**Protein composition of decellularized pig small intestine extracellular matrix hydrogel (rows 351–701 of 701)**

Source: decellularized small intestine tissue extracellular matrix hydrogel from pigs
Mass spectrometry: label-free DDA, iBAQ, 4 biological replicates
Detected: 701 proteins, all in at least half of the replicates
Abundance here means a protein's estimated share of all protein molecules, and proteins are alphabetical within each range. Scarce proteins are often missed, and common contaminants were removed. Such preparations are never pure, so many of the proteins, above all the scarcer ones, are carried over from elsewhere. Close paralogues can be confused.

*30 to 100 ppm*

| symbol | protein |
| --- | --- |
| A0A286ZS39 | Agrin isoform 2 |
| A0A287B9H1 | Plectin isoform 1g |
| A0A287BHC5 | SERPIN domain-containing protein |
| A0A480QL86 | Myosin-9 |
| A0A481CHK3 | Alpha-actinin-4 isoform 1 |
| A0A5G2RA90 | Protein disulfide-isomerase A6 |
| ACTR2 | Actin-related protein 2 |
| AEBP1 | AE binding protein 1 |
| AHNAK | AHNAK nucleoprotein |
| ALDOB | Fructose-bisphosphate aldolase |
| ALDOC | Fructose-bisphosphate aldolase |
| ALYREF | THO complex subunit 4 |
| ANXA5 | Annexin |
| APOA1 | Apolipoprotein A-I |
| ARHGDIB | Rho protein dissociation inhibitor homolog |
| AZU1 | Azurocidin |
| BLVRB | Biliverdin reductase B |
| BTF3 | Transcription factor BTF3 |
| C1QA | Complement C1q subcomponent subunit A |
| C4A | Uncharacterized protein |
| CACYBP | Calcyclin binding protein |
| CAPN1 | Calpain-1 catalytic subunit |
| CAPNS1 | Calpain small subunit 1 |
| CAPZA2 | F-actin-capping protein subunit alpha-2 |
| CAV2 | Caveolin-2 |
| CAVIN2 | Caveolae associated protein 2 |
| CCL25 | C-C motif chemokine 25 |
| CFDP1 | Craniofacial development protein 1 |
| CHGA | Chromogranin-A |
| COL4A5 | Collagen type IV alpha 5 chain |
| COX6B | Cytochrome c oxidase subunit |
| DAD1 | Dolichyl-diphosphooligosaccharide--protein glycosyltransferase subunit DAD1 |
| DDX17 | Uncharacterized protein |
| DDX39B | Spliceosome RNA helicase DDX39B |
| DEK | DEK proto-oncogene |
| EEF2 | Tr-type G domain-containing protein |
| EFEMP1 | EGF containing fibulin extracellular matrix protein 1 |
| EIF2S3 | Eukaryotic translation initiation factor 2 subunit 3 |
| EIF4B | Eukaryotic translation initiation factor 4B |
| EIF4H | RRM domain-containing protein |
| ELN | Elastin |
| EMILIN2 | Elastin microfibril interfacer 2 |
| FLNC | Filamin C |
| GCG | Pro-glucagon |
| GFPT1 | Uncharacterized protein |
| GREM1 | Gremlin |
| GSDMB | Uncharacterized protein |
| GSR | Glutathione-disulfide reductase |
| HADHA | Trifunctional enzyme subunit alpha, mitochondrial |
| HADHB | Uncharacterized protein |
| HCLS1 | Hematopoietic cell-specific Lyn substrate 1 |
| HMGB2 | High mobility group protein B2 |
| HNRNPD | Uncharacterized protein |
| HNRNPM | Uncharacterized protein |
| HP1BP3 | Heterochromatin protein 1-binding protein 3 isoform X1 |
| HSPA5 | Endoplasmic reticulum chaperone BiP |
| ILK | Integrin linked kinase |
| ITIH1 | Inter-alpha-trypsin inhibitor heavy chain H1 |
| ITIH5 | Inter-alpha-trypsin inhibitor heavy chain 5 |
| ITLN2 | Intelectin 2 |
| LC8 | Dynein light chain |
| LDHA | L-lactate dehydrogenase |
| LGALS13 | Galectin |
| LMNB1 | Lamin B1 |
| LMOD1 | Leiomodin 1 |
| LOX | Protein-lysine 6-oxidase |
| LOXL1 | Uncharacterized protein |
| LPP | LIM domain containing preferred translocation partner in lipoma |
| LRRC17 | Uncharacterized protein |
| LSM2 | U6 snRNA-associated Sm-like protein LSm2 |
| LSM8 | U6 snRNA-associated Sm-like protein LSm8 |
| MAT2B | Methionine adenosyltransferase 2 subunit beta |
| MATR3 | Uncharacterized protein |
| MYADM | Myeloid associated differentiation marker |
| MYL6B | Uncharacterized protein |
| NAGK | N-acetyl-D-glucosamine kinase isoform 1 |
| NAP1L4 | Uncharacterized protein |
| NDUFB4 | NADH:ubiquinone oxidoreductase subunit B4 |
| OLA1 | Obg-like ATPase 1 |
| PCBP2 | Poly(rC) binding protein 2 |
| PDAP1 | PDGFA associated protein 1 |
| PDCD5 | Programmed cell death 5 |
| PDIA4 | Protein disulfide-isomerase |
| PFDN6 | Prefoldin subunit 6 |
| PGAM1 | Phosphoglycerate mutase |
| PHB | Prohibitin |
| PHB2 | Prohibitin |
| PPM1F | Protein phosphatase, Mg2+/Mn2+ dependent 1F |
| PYGL | Alpha-1,4 glucan phosphorylase |
| RAB6B | RAB6B, member RAS oncogene family |
| RBBP4 | Histone-binding protein RBBP4 |
| RBMX | RNA binding motif protein X-linked |
| RCN3 | Reticulocalbin 3 |
| RETN | Resistin |
| RPS24 | 40S ribosomal protein S24 |
| SEPTIN6 | Septin-type G domain-containing protein |
| SEPTIN9 | Septin-9 isoform b |
| SFPQ | Splicing factor proline and glutamine rich |
| SLC25A11 | Mitochondrial 2-oxoglutarate/malate carrier protein |
| SLC25A3 | Phosphate carrier protein, mitochondrial isoform b |
| SLC25A5 | ADP/ATP translocase 2 |
| SMTN | Smoothelin isoform b |
| SNRNP70 | Small nuclear ribonucleoprotein U1 subunit 70 |
| SNU13 | Ribonucloprotein |
| SOD3 | Superoxide dismutase |
| SORBS2 | Sorbin and SH3 domain-containing protein 2 |
| SQOR | Sulfide:quinone oxidoreductase, mitochondrial |
| SRPX2 | Sushi repeat containing protein X-linked 2 |
| SRSF6 | Uncharacterized protein |
| ST13 | ST13 Hsp70 interacting protein |
| STMN1 | Stathmin |
| STOM | Stomatin |
| SUN2 | SUN domain-containing protein |
| SUPT4H1 | Transcription elongation factor SPT4 |
| SYNPO2 | Synaptopodin 2 |
| TFAM | Transcription factor A, mitochondrial |
| TIMM13 | zf-Tim10_DDP domain-containing protein |
| TNXB | Uncharacterized protein |
| TPPP3 | Uncharacterized protein |
| TRMT112 | Multifunctional methyltransferase subunit TRM112-like protein isoform X1 |
| UBE2H | Ubiquitin conjugating enzyme E2 H |
| UBE2I | UBIQUITIN_CONJUGAT_2 domain-containing protein |
| VASP | Vasodilator stimulated phosphoprotein |
| VCAN | Uncharacterized protein |
| VCP | Transitional endoplasmic reticulum ATPase |
| VDAC2 | Non-selective voltage-gated ion channel VDAC2 |
| VIP | VIP peptides |
| WASF2 | WASP family member 2 |
| YBX1 | Y-box binding protein 1 |

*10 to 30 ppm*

| gene | description |
| --- | --- |
| A0A286ZI97 | Peptidoglycan-recognition protein |
| A0A287B5L5 | Microtubule-associated protein |
| A0A480J9N1 | Myosin-11 |
| A0A4X1SH92 | SERPIN domain-containing protein |
| A0A4X1UXP5 | Proteasome subunit alpha type |
| A0A4X1V5Q9 | Bifunctional 3-phosphoadenosine 5-phosphosulfate synthase 2 isoform a |
| A0A5G2R4A8 | Heterogeneous nuclear ribonucleoprotein A3 isoform a |
| ACTN4 | Actinin, alpha 4 |
| AGR2 | Uncharacterized protein |
| ALOX15 | Polyunsaturated fatty acid lipoxygenase ALOX15 |
| AMBP | Protein AMBP |
| ANXA11 | Annexin |
| AP3M1 | AP-3 complex subunit mu-1 |
| ARF6 | ADP-ribosylation factor 6 |
| ARPC1B | Actin-related protein 2/3 complex subunit |
| ARSB | Arylsulfatase B |
| BCL2L13 | BCL2 like 13 |
| BDH2 | 3-hydroxybutyrate dehydrogenase 2 |
| C1H15orf48 | Normal mucosa of esophagus-specific gene 1 protein |
| C1QB | Complement C1qB |
| CALU | Calumenin |
| CAMK2G | Calcium/calmodulin dependent protein kinase II gamma |
| CAPN2 | Calpain-2 catalytic subunit |
| CAPZB | F-actin-capping protein subunit beta |
| CASP3 | Caspase-3 |
| CAVIN3 | Caveolae associated protein 3 |
| CDC37 | Cell division cycle 37 |
| CHMP1A | Uncharacterized protein |
| CHRAC1 | Chromatin accessibility complex subunit 1 |
| CKAP4 | Uncharacterized protein |
| COPS8 | COP9 signalosome subunit 8 |
| CP | Ceruloplasmin |
| CRKL | CRK like proto-oncogene, adaptor protein |
| CTSS | Cathepsin S |
| DAG1 | Dystroglycan 1 |
| DHRS4 | Dehydrogenase/reductase SDR family member 4 |
| DNAJB1 | DnaJ_C domain-containing protein |
| DPP3 | Dipeptidyl peptidase 3 |
| DR1 | Down-regulator of transcription 1 |
| DUSP3 | Dual specificity protein phosphatase |
| EEF1B | Elongation factor 1-beta |
| EEF1D | Uncharacterized protein |
| EHD1 | EH domain-containing protein 1 isoform 2 |
| EIF2S1 | Eukaryotic translation initiation factor 2 subunit 1 |
| EIF2S2 | Eukaryotic translation initiation factor 2 subunit beta |
| EIF4A2 | Uncharacterized protein |
| ERLIN2 | ER lipid raft associated 2 |
| FERMT3 | PH domain-containing protein |
| FHL3 | Four and a half LIM domains 3 |
| FUS | RNA-binding protein FUS |
| G3BP2 | Uncharacterized protein |
| GDI1 | Rab GDP dissociation inhibitor |
| GLRX3 | Glutaredoxin 3 |
| GUSB | Beta-glucuronidase |
| HAPLN1 | Hyaluronan and proteoglycan link protein 1 |
| HDGFL3 | PWWP domain-containing protein |
| HSD17B10 | Hydroxysteroid 17-beta dehydrogenase 10 |
| HSP90B1 | Endoplasmin |
| I3LUR1 | Heterogeneous nuclear ribonucleoprotein U-like protein 2 |
| ITGA1 | Integrin subunit alpha 1 |
| LAD1 | Ladinin-1 |
| LDHB | L-lactate dehydrogenase B chain |
| LEMD2 | LEM domain containing 2 |
| LMNB2 | Uncharacterized protein |
| LOC106504547 | SERPIN domain-containing protein |
| LTBP2 | Latent transforming growth factor beta binding protein 2 |
| MAGOHB | Mago homolog B, exon junction complex subunit |
| MATN2 | Matrilin-2 isoform a |
| MECP2 | Methyl-CpG binding protein 2 |
| MGST1 | Microsomal glutathione S-transferase 1 |
| MZB1 | Marginal zone B-and B1-cell-specific protein |
| NONO | Non-POU domain-containing octamer-binding protein |
| NUDC | Nuclear distribution C, dynein complex regulator |
| P4HB | Protein disulfide-isomerase |
| PAFAH1B1 | Platelet-activating factor acetylhydrolase IB subunit alpha |
| PALLD | Palladin, cytoskeletal associated protein |
| PDLIM4 | PDZ and LIM domain 4 |
| PFDN5 | Uncharacterized protein |
| PIGR | Polymeric immunoglobulin receptor |
| PLG | Plasminogen |
| PLS1 | Uncharacterized protein |
| PMAP36 | Prophenin and tritrpticin precursor |
| PPP1CB | Serine/threonine-protein phosphatase PP1-beta catalytic subunit |
| PRDX6 | Peroxiredoxin-6 |
| PRPF19 | Uncharacterized protein |
| PSMA3 | Proteasome subunit alpha type |
| PTBP1 | Polypyrimidine tract-binding protein 1 |
| PYGB | Alpha-1,4 glucan phosphorylase |
| RAB5A | Ras-related protein Rab-5A |
| RBM39 | RNA binding motif protein 39 |
| RNH1 | Ribonuclease inhibitor |
| RPA3 | Replication protein A3 |
| RTCB | RNA-splicing ligase RtcB homolog |
| SAFB | Uncharacterized protein |
| SAR1A | Small COPII coat GTPase SAR1A |
| SEPTIN8 | Septin 8 |
| SERPINA3-2 | SERPIN domain-containing protein |
| SF3A3 | Splicing factor 3a subunit 3 |
| SGCD | Sarcoglycan delta |
| SLC25A4 | Uncharacterized protein |
| SND1 | Staphylococcal nuclease domain-containing protein 1 |
| SORBS1 | Uncharacterized protein |
| SRI | Sorcin |
| SUCLG1 | Succinate--CoA ligase |
| TNS1 | Tensin 1 |
| TOP1 | DNA topoisomerase I |
| TOR1AIP1 | Uncharacterized protein |
| TRA2B | Transformer 2 beta homolog |
| TSTD1 | Thiosulfate sulfurtransferase like domain containing 1 |
| TTR | Transthyretin |
| TUFM | Tu translation elongation factor, mitochondrial |
| TXNL1 | PITH domain-containing protein |
| U2AF1 | Splicing factor U2AF 35 kDa subunit |
| U2AF2 | U2 snRNP auxiliary factor large subunit |
| UQCRFS1 | Cytochrome b-c1 complex subunit Rieske, mitochondrial |
| USO1 | USO1 vesicle transport factor |
| USP5 | Ubiquitin carboxyl-terminal hydrolase |
| VIL1 | Villin-1 |
| VPS35 | Vacuolar protein sorting-associated protein 35 |
| ZRANB2 | Zinc finger Ran-binding domain-containing protein 2 |

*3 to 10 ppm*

| gene | name |
| --- | --- |
| A0A480NB69 | Peripherin |
| A0A4X1VSB6 | 26S proteasome regulatory subunit 6A |
| A0A5G2RBI3 | Annexin |
| ACLY | CoA_binding domain-containing protein |
| ACTR3 | Actin related protein 3 |
| APOA4 | Apolipoprotein A-IV |
| APOB | Vitellogenin domain-containing protein |
| ARPC2 | Arp2/3 complex 34 kDa subunit |
| ATP5F1A | ATP synthase F(1) complex subunit alpha, mitochondrial |
| CANX | Uncharacterized protein |
| CBX3 | Uncharacterized protein |
| CHMP4A | Uncharacterized protein |
| CNN3 | Calponin |
| CPNE3 | Copine 3 |
| CTTN | Cortactin |
| DBNL | Drebrin like |
| DDX3X | DEAD-box helicase 3 X-linked |
| DDX42 | DEAD-box helicase 42 |
| DHX9 | Uncharacterized protein |
| DNM2 | Dynamin 2 |
| DPF2 | PHD domain-containing protein |
| ECM1 | Extracellular matrix protein 1 |
| ECM2 | VWFC domain-containing protein |
| EFTUD2 | Elongation factor Tu GTP binding domain containing 2 |
| EIF3F | Eukaryotic translation initiation factor 3 subunit F |
| EIF3I | Eukaryotic translation initiation factor 3 subunit I |
| EIF5 | W2 domain-containing protein |
| EIF5B | Eukaryotic translation initiation factor 5B |
| EMD | LEM domain-containing protein |
| EVL | Enah/Vasp-like |
| EZR | FERM domain-containing protein |
| F1S5Z3 | Serine--tRNA ligase, cytoplasmic isoform b |
| GTF2I | General transcription factor II-I isoform 1 |
| ITIH3 | Inter-alpha-trypsin inhibitor heavy chain H3 preproprotein |
| ITIH4 | Inter-alpha-trypsin inhibitor heavy chain H4 |
| Jup | Junction plakoglobin |
| LIMS1 | LIM and senescent cell antigen-like-containing domain protein |
| LOC100157017 | Glyoxylate reductase/hydroxypyruvate reductase |
| LZIC | Leucine zipper and CTNNBIP1 domain containing |
| MPC2 | Mitochondrial pyruvate carrier |
| MXRA5 | Uncharacterized protein |
| MYO1C | Unconventional myosin-Ic isoform a |
| NOP2 | SAM_MT_RSMB_NOP domain-containing protein |
| PABPC4 | Polyadenylate-binding protein |
| PARP1 | Poly [ADP-ribose] polymerase |
| PARVA | Parvin alpha |
| PDCD6IP | BRO1 domain-containing protein |
| PFKP | ATP-dependent 6-phosphofructokinase |
| PICALM | Phosphatidylinositol binding clathrin assembly protein |
| PPIL1 | Peptidyl-prolyl cis-trans isomerase |
| PSPC1 | Uncharacterized protein |
| PYGM | Alpha-1,4 glucan phosphorylase |
| SEC23A | Protein transport protein SEC23 |
| SEPTIN4 | Septin-type G domain-containing protein |
| SERBP1 | SERPINE1 mRNA binding protein 1 |
| SERPINB1 | Leukocyte elastase inhibitor |
| SF3B3 | Splicing factor 3b subunit 3 |
| SFXN3 | Uncharacterized protein |
| SKP1 | S-phase kinase associated protein 1 |
| SNRPB | Small nuclear ribonucleoprotein-associated protein |
| SSB | Lupus La protein |
| STAT1 | Signal transducer and activator of transcription 1 |
| STX3 | Syntaxin 3 |
| SYNCRIP | Uncharacterized protein |
| TAGLN2 | Transgelin-2 isoform b |
| TAOK3 | TAO kinase 3 |
| TGFB1I1 | Uncharacterized protein |
| TMEM43 | Uncharacterized protein |
| UBA1 | Ubiquitin-like modifier-activating enzyme 1 isoform X5 |
| UROD | Uroporphyrinogen decarboxylase |
| WAS | WASP actin nucleation promoting factor |
| ZYX | Zyxin |

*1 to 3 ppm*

| gene or accession | name |
| --- | --- |
| A0A480F413 | Integrin alpha-7 |
| A0A480K727 | Myb-binding protein 1A isoform 1 |
| A0A4X1V3C0 | Protein arginine N-methyltransferase 5 |
| ARFGAP3 | ADP-ribosylation factor GTPase-activating protein 3 isoform 1 |
| BCL2L15 | BCL2 like 15 |
| CNDP2 | Carnosine dipeptidase 2 |
| COPG1 | Coatomer subunit gamma-1 |
| DDX21 | Uncharacterized protein |
| EHD4 | EH domain containing 4 |
| EIF3C | Eukaryotic translation initiation factor 3 subunit C |
| FBN2 | Fibrillin 2 |
| FCGBP | Uncharacterized protein |
| HMCN2 | Hemicentin 2 |
| IQGAP1 | Uncharacterized protein |
| LTBP1 | Latent transforming growth factor beta binding protein 1 |
| MAP3K20 | Protein kinase domain-containing protein |
| MOGS | Mannosyl-oligosaccharide glucosidase |
| MTHFD1 | Uncharacterized protein |
| TDRD5 | Tudor domain containing 5 |
| TRIM28 | Uncharacterized protein |

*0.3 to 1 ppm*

| gene | name |
| --- | --- |
| ABI3BP | ABI family member 3 binding protein |
| DCXR | Dicarbonyl and L-xylulose reductase |
| PRPF8 | Pre-mRNA-processing-splicing factor 8 isoform X1 |
| SEC23B | Protein transport protein SEC23 |
| SEC31A | WD_REPEATS_REGION domain-containing protein |
| SMC1A | Structural maintenance of chromosomes 1A |

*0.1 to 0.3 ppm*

| gene | protein |
| --- | --- |
| MAP1B | Microtubule associated protein 1B |
| SON | SON DNA binding protein |

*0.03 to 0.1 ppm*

| id | description |
| --- | --- |
| A0A4X1TN65 | Cytoplasmic dynein 1 heavy chain 1 |
| SPTAN1 | Uncharacterized protein |